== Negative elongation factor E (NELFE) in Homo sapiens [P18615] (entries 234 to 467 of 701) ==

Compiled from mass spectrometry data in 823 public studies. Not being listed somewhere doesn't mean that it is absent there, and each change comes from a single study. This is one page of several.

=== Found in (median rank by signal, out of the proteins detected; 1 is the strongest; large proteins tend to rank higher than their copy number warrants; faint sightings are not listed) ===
* SW620 cells: rank 2600 of 6700 (4 studies, 1900 to 3700)
* fibroblasts: rank 2700 of 7300 (3 studies, 2700 to 3800)
* HepG2 cells: rank 2500 of 6200 (19 studies, middle half 2100 to 2900)
* A549-hACE2 cells: rank 2600 of 6700 (1 study)
* articular chondrocytes: rank 2700 of 7200 (1 study)
* A549-hACE2 cells (Homo sapiens with Severe acute respiratory syndrome coronavirus 2): rank 2600 of 6700 (1 study)
* bone marrow plasma cells: rank 1700 of 2800 (1 study)
* HEL cells: rank 2400 of 5500 (1 study)
* CCRF-CEM cells: rank 1900 of 3600 (1 study)
* SUP-T1 cells: rank 1800 of 3100 (1 study)
* pluripotent stem cell-derived neurons: rank 2000 of 4100 (1 study)
* iPSC-derived endothelial cells: rank 2600 of 6700 (1 study)
* CD34+ hematopoietic stem/progenitor cells: rank 2700 of 7000 (1 study)
* SK-MEL-2 cells: rank 2600 of 6600 (1 study)
* neural stem cell spheroids: rank 1700 of 2600 (1 study)
* MV4-11 cells: rank 2500 of 6000 (5 studies, 1700 to 3400)
* OE33 cells: rank 2400 of 5500 (1 study)
* KARPAS-45 cells: rank 1900 of 3400 (1 study)
* WPMY-1 cells: rank 1800 of 3100 (1 study)
* BEAS-2B cells: rank 2400 of 5100 (2 studies, 1400 to 3300)
* conventional CD4+ T cells: rank 1800 of 3000 (1 study)
* pericytes (Homo sapiens with Severe acute respiratory syndrome coronavirus 2): rank 2700 of 6500 (1 study)
* SW48 cells: rank 1900 of 3400 (1 study)
* THP-1 macrophages: rank 2400 of 5200 (6 studies, 400 to 3400)
* dermal microvascular endothelial cells: rank 2700 of 6700 (2 studies, 2000 to 3500)
* H441 cells: rank 2900 of 7700 (2 studies, 2600 to 3300)
* activated CD4+ T cells: rank 2000 of 3400 (1 study)
* hematopoietic stem cells: rank 2000 of 3500 (1 study)
* SK-N-BE(2) cells: rank 2700 of 6600 (2 studies, 2200 to 3200)
* imBMEP-A cells: rank 2000 of 3500 (1 study)
* Panc-1 cells: rank 2800 of 7200 (4 studies, 2400 to 3600)
* bladder cancer cell lines: rank 2300 of 4900 (1 study)
* RC-K8 cells: rank 3000 of 7800 (1 study)
* DU145 cells: rank 2600 of 6200 (2 studies, 2500 to 2800)
* lung: rank 3100 of 8800 (3 studies, 2500 to 5000)
* skin tumor: rank 2700 of 6500 (1 study)
* JeKo-1 cells: rank 2500 of 5500 (1 study)
* medulloblastoma tumor: rank 3100 of 8300 (1 study)
* SCaBER cells: rank 2500 of 5400 (1 study)
* regulatory T cells: rank 1900 of 3100 (1 study)
* osteoblasts: rank 2900 of 7100 (1 study)
* HSB-2 cells: rank 2000 of 3300 (1 study)
* U1 cells (Homo sapiens with Human immunodeficiency virus 1): rank 2700 of 6400 (1 study)
* BT-474 cells: rank 2600 of 5800 (4 studies, 720 to 2900)
* LOUCY cells: rank 2100 of 3600 (1 study)
* HFFF-TERT fibroblasts (Homo sapiens with human cytomegalovirus): rank 2600 of 5800 (1 study)
* SW1463 cells: rank 3200 of 8600 (1 study)
* iPSC-derived retinal pigment epithelium: rank 3000 of 7600 (1 study)
* lung tumor: rank 2600 of 5900 (2 studies, 2600 to 2700)
* melanoma tumor: rank 1800 of 2700 (1 study)
* kidney endothelial cells: rank 3200 of 8500 (1 study)
* U-87 MG cells: rank 3100 of 7900 (2 studies, 2900 to 3300)
* pancreatic cancer cells: rank 2900 of 7000 (2 studies, 2300 to 3500)
* MRC-5 cells: rank 2400 of 4700 (2 studies, 1700 to 3100)
* A-498 cells: rank 3000 of 7400 (1 study)
* ovarian clear cell carcinoma cells: rank 2700 of 6100 (1 study)
* Huh-7 Lunet cells: rank 1800 of 2700 (1 study)
* BT-549 cells: rank 2900 of 7000 (3 studies, 990 to 3200)
* colorectal adenoma: rank 2800 of 6300 (2 studies, 2400 to 3100)
* HT-1080 cells: rank 2500 of 5000 (5 studies, 2100 to 2700)
* low-grade serous ovarian carcinoma cell lines: rank 2600 of 5500 (1 study)
* colon goblet cells: rank 2900 of 6800 (1 study)
* DKFZ-BT66 cells: rank 2600 of 5700 (1 study)
* A549 cells: rank 2900 of 6700 (20 studies, middle half 2000 to 3000)
* BE(2)-C cells: rank 2600 of 5400 (2 studies, 2200 to 3000)
* glioma stem cells: rank 2900 of 7000 (3 studies, 2200 to 3500)
* pericytes (Homo sapiens with Human immunodeficiency virus 1 with Severe acute respiratory syndrome coronavirus 2): rank 2800 of 6500 (1 study)
* brain endothelial cells: rank 3200 of 8500 (1 study)
* memory T cells: rank 2600 of 5500 (1 study)
* P12-ICHIKAWA cells: rank 2000 of 3300 (1 study)
* patient-derived glioblastoma cells: rank 2300 of 4100 (1 study)
* KYSE-270 cells: rank 3200 of 8300 (1 study)
* NB4 cells: rank 2500 of 4900 (2 studies, 2200 to 2800)
* fibroblasts (Homo sapiens with human cytomegalovirus): rank 2900 of 6600 (1 study)
* induced regulatory T cells: rank 2100 of 3500 (1 study)
* tonsil: rank 2500 of 5000 (1 study)
* TEX cells: rank 2900 of 6800 (1 study)
* H460 cells: rank 2500 of 4800 (2 studies, 2100 to 2900)
* BT40 cells: rank 2400 of 4600 (1 study)
* Caki-1 cells: rank 2100 of 3400 (1 study)
* HAP1 cells: rank 3000 of 7100 (11 studies, middle half 2200 to 3700)
* HCT-15 cells: rank 2700 of 5900 (2 studies, 2600 to 2900)
* DLD-1 cells: rank 2300 of 4200 (8 studies, middle half 1700 to 2400)
* OMM2.5 cells: rank 2100 of 3400 (1 study)
* iPSC-derived microglia: rank 2900 of 6500 (1 study)
* stem cell-derived cerebral organoids: rank 2700 of 5600 (1 study)
* cortical organoids: rank 2500 of 4900 (3 studies, 2400 to 4000)
* MDA-MB-468 cells: rank 2800 of 6200 (4 studies, 2200 to 3400)
* MDA-MB-231-LM2 cells: rank 2700 of 5600 (1 study)
* CD3+ T cells: rank 2000 of 3100 (1 study)
* CHME3 cells: rank 2200 of 3800 (1 study)
* HSMM-C3 cells: rank 2300 of 4100 (1 study)
* HCCLM3 cells: rank 2800 of 5800 (1 study)
* glioblastoma stem cells: rank 2100 of 3400 (1 study)
* A549-ACE2 cells (Homo sapiens with Severe acute respiratory syndrome coronavirus 2): rank 2600 of 5200 (3 studies, 2100 to 2800)
* Caki-2 cells: rank 2100 of 3300 (1 study)
* aortic endothelial cells: rank 2900 of 6100 (2 studies, 2500 to 3300)
* iPSC-derived neurons: rank 3100 of 6900 (5 studies, 2700 to 4400)
* peripheral blood mononuclear cells: rank 2900 of 6100 (4 studies, 2300 to 4400)
* SCC-25 cells: rank 2100 of 3300 (1 study)
* OMM2.3 cells: rank 2100 of 3300 (1 study)
* SiHa cells (Homo sapiens with Human papillomavirus type 16): rank 2300 of 3900 (1 study)
* exocrine pancreas: rank 2800 of 5800 (2 studies, 2700 to 2900)
* Ewing sarcoma cells: rank 3200 of 7300 (1 study)
* U937 cells: rank 2800 of 5800 (5 studies, 1900 to 3500)
* glioblastoma primary cells: rank 2100 of 3200 (1 study)
* HFF-1 cells: rank 3200 of 7200 (2 studies, 2900 to 3500)
* coronary artery endothelial cells: rank 2600 of 4800 (2 studies, 2000 to 3200)
* A431/CCKBR cells: rank 2200 of 3500 (1 study)
* LNCaP cells: rank 3000 of 6400 (4 studies, 1900 to 3900)
* endothelial colony forming cells: rank 3400 of 8300 (1 study)
* mesenchymal stem cells: rank 3200 of 7200 (2 studies, 3100 to 3200)
* MEG-01 cells: rank 3200 of 7400 (1 study)
* HD-MB03 cells: rank 2500 of 4300 (2 studies, 1900 to 3100)
* LM3 cells: rank 2700 of 5300 (1 study)
* PNT1A cells: rank 2700 of 5300 (1 study)
* ML-2 cells: rank 2900 of 5800 (1 study)
* cultured adipocytes: rank 2900 of 6000 (1 study)
* A549-ACE2 cells: rank 2700 of 5100 (3 studies, 2000 to 2800)
* iPSC-derived cardiac cells: rank 3100 of 6800 (1 study)
* iPSC-derived dopaminergic neurons: rank 3600 of 8800 (1 study)
* SeAx cells: rank 2200 of 3500 (1 study)
* lung endothelial cells: rank 3500 of 8500 (1 study)
* CD4+ T cells: rank 3300 of 7700 (2 studies, 2500 to 4200)
* trophectoderm stem cells: rank 2100 of 3000 (1 study)
* placenta barrier model: rank 3200 of 7000 (1 study)
* RPTEC/TERT1 cells: rank 2400 of 4000 (1 study)
* acute myeloid leukemia cells: rank 2500 of 4300 (1 study)
* BJ-5ta cells: rank 3100 of 6400 (1 study)
* MOLT-16 cells: rank 2200 of 3400 (1 study)
* A549-ACE2 cells (Homo sapiens with Severe acute respiratory syndrome-related coronavirus): rank 2700 of 4800 (1 study)
* glioblastoma cells: rank 3300 of 7200 (3 studies, 2400 to 6100)
* NCI-H1975 cells: rank 2900 of 5500 (2 studies, 1800 to 4000)
* MIA PaCa-2 cells: rank 3000 of 6100 (8 studies, middle half 2300 to 3200)
* brain microvascular endothelial cells: rank 2800 of 5100 (4 studies, 2500 to 3100)
* VCaP cells: rank 3100 of 6300 (2 studies, 2500 to 3600)
* iPSC-derived cortical neurons: rank 2900 of 5500 (2 studies, 2800 to 3000)
* skin fibroblasts: rank 2500 of 4100 (3 studies, 2300 to 4000)
* NCI-H2030 cells: rank 3100 of 6200 (1 study)
* CD34+ bone marrow cells: rank 2500 of 4100 (1 study)
* HMy2.C1R cells: rank 3400 of 7700 (1 study)
* KG-1a cells: rank 3000 of 6000 (1 study)
* A549 cells (Homo sapiens with Influenza A virus): rank 3300 of 7100 (4 studies, 2800 to 3700)
* OCI-AML5 cells: rank 3000 of 5900 (1 study)
* skin organoid epidermis: rank 3300 of 7100 (1 study)
* NT2-D1 cells: rank 2700 of 4800 (1 study)
* GP2d cells: rank 3100 of 6200 (1 study)
* LGG275 astrocytoma cells: rank 2900 of 5300 (1 study)
* SU.86.86 cells: rank 3500 of 7900 (1 study)
* SUM159PT cells: rank 3000 of 5600 (5 studies, 1800 to 3000)
* PC-3 cells: rank 3300 of 7000 (6 studies, 2200 to 3500)
* A673 cells: rank 3100 of 5900 (2 studies, 2000 to 4100)
* H4 cells: rank 2800 of 5100 (1 study)
* TT cells: rank 3600 of 8100 (1 study)
* PLB-985 cells: rank 3100 of 5900 (1 study)
* pericytes: rank 3200 of 6500 (1 study)
* cultured cancer cells: rank 3700 of 8300 (1 study)
* OCI-AML2 cells: rank 3100 of 6100 (1 study)
* LS1034 cells: rank 3600 of 7900 (1 study)
* A549 cells (Homo sapiens with Human adenovirus C serotype 5): rank 3000 of 5600 (1 study)
* jejunal enteroids: rank 3300 of 6700 (1 study)
* HFFF-TERT fibroblasts: rank 3300 of 6900 (2 studies, 3100 to 3600)
* AGS cells: rank 2900 of 5300 (3 studies, 2800 to 3400)
* SaOS-2 cells: rank 3000 of 5400 (2 studies, 1600 to 4300)
* EOL-1 cells: rank 3100 of 5900 (1 study)
* mature monocyte-derived dendritic cells: rank 2500 of 3800 (1 study)
* kidney organoids: rank 2500 of 3800 (2 studies, 2200 to 2800)
* liver endothelial cells: rank 3700 of 8400 (1 study)
* MRC-5 cells (Homo sapiens with Simian adenovirus Y25 with Severe acute respiratory syndrome coronavirus 2): rank 3100 of 5900 (1 study)
* pancreatic islets: rank 3400 of 6900 (1 study)
* HBEC3-KT cells: rank 2800 of 4600 (1 study)
* cardiac endothelial cells: rank 3800 of 8400 (1 study)
* astrocytes (Homo sapiens with Human immunodeficiency virus 1 with Severe acute respiratory syndrome coronavirus 2): rank 3100 of 5600 (1 study)
* HFFF-TERT fibroblasts (Homo sapiens with Vaccinia virus): rank 3400 of 6900 (2 studies, 3300 to 3600)
* UT-7 cells: rank 3200 of 5900 (1 study)
* THP-1 cells (Homo sapiens with Semliki Forest virus): rank 2900 of 4900 (1 study)
* UM-UC-3 cells: rank 3000 of 5200 (1 study)
* HepAD38 cells: rank 2800 of 4400 (1 study)
* MCF10A cells: rank 3300 of 6300 (7 studies, 1600 to 3700)
* kidney tubulointerstitium: rank 3400 of 6800 (1 study)
* KG-1 cells: rank 3200 of 6000 (1 study)
* astrocytes (Homo sapiens with Severe acute respiratory syndrome coronavirus 2): rank 3100 of 5600 (1 study)
* OCI-AML3 cells: rank 3000 of 5200 (2 studies, 2100 to 3900)
* CD8+ CAR-T cells: rank 3400 of 6400 (1 study)
* iPSC-derived cardiomyocyte differentiation culture: rank 2800 of 4400 (1 study)
* dermal fibroblasts: rank 3200 of 5800 (4 studies, 2100 to 4800)
* Mono-Mac-6 cells: rank 3300 of 6000 (1 study)
* pancreatic neuroendocrine neoplasm: rank 3600 of 7000 (1 study)
* naive T cells: rank 3200 of 5400 (1 study)
* D283 Med cells: rank 4200 of 9600 (1 study)
* iPSC-derived midbrain dopaminergic neurons: rank 3500 of 6800 (2 studies, 3000 to 4000)
* ovarian carcinoma: rank 2900 of 4400 (1 study)
* pluripotent stem cells: rank 3200 of 5600 (1 study)
* astrocytes: rank 3200 of 5600 (1 study)
* 143B cells: rank 2900 of 4500 (1 study)
* blood outgrowth endothelial cells: rank 3900 of 8300 (1 study)
* cancer-associated fibroblasts: rank 3500 of 6400 (1 study)
* HEK293A cells: rank 2900 of 4400 (1 study)
* AML blasts: rank 3300 of 5800 (2 studies, 2500 to 4000)
* monocyte-derived mature dendritic cells: rank 2700 of 3900 (1 study)
* cardiac organoids: rank 3500 of 6600 (1 study)
* peripheral blood leukemia cells: rank 3300 of 5600 (3 studies, 3200 to 3600)
* Capan-2 cells: rank 3100 of 4900 (1 study)
* 451Lu cells: rank 2800 of 4000 (1 study)
* SK-MEL-147 cells: rank 3900 of 8000 (1 study)
* RS4;11 cells: rank 3400 of 5800 (1 study)
* differentiated neural progenitor cells: rank 3400 of 5900 (1 study)
* liver: rank 3200 of 5300 (3 studies, 1500 to 5100)
* soleus muscle: rank 3400 of 5800 (1 study)
* induced neurons: rank 3700 of 6700 (4 studies, 2000 to 5000)
* choroid plexus organoids: rank 3600 of 6300 (1 study)
* esophagus: rank 3500 of 6000 (1 study)
* endothelial cells: rank 3000 of 4300 (1 study)
* LPS141 cells: rank 3700 of 6600 (1 study)
* myotubes: rank 3200 of 4800 (1 study)
* MM6 cells: rank 3500 of 5900 (1 study)
* pancreatic tumor: rank 4200 of 8200 (2 studies, 3700 to 4700)
* patient-derived tumoroids: rank 3800 of 6600 (1 study)
* 2-cell embryo: rank 3600 of 6100 (1 study)
* dermal lymphatic endothelial cells: rank 3200 of 4600 (1 study)
* oral squamous cell carcinoma: rank 3200 of 4600 (1 study)
* A431 cells: rank 4200 of 8000 (2 studies, 3100 to 5300)
* iPSC-derived myoblasts: rank 3600 of 5700 (1 study)
* breast tumor: rank 3300 of 4900 (3 studies, 1700 to 3400)
* intestinal organoid monolayers (Homo sapiens with microbial community): rank 3800 of 6300 (1 study)
* iPSC-derived astrocytes (Homo sapiens with JC polyomavirus): rank 4100 of 7600 (1 study)
* SIG-M5 cells: rank 3600 of 5800 (1 study)
* HPAF-II cells: rank 3300 of 4900 (1 study)
* brain organoids (Homo sapiens with Oropouche virus): rank 3400 of 5200 (1 study)
* liver metastasis: rank 4100 of 7000 (1 study)
* SKM-1 cells: rank 3700 of 6000 (1 study)
* N/TERT-1 keratinocytes: rank 4000 of 6900 (1 study)
* RCC4 cells: rank 3900 of 6300 (1 study)
* peripheral blood AML blasts: rank 3600 of 5500 (1 study)